== NUMA1 (Nuclear mitotic apparatus protein 1), Felis catus ==

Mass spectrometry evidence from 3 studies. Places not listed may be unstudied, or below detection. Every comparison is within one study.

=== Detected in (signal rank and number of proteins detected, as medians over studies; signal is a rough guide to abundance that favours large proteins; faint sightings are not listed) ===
renal medulla  no. 650 of 2400 (1 study)
oocytes  no. 790 of 3200 (1 study)
connective tissue  no. 1100 of 1800 (1 study)
renal cortex  no. 1300 of 2600 (1 study)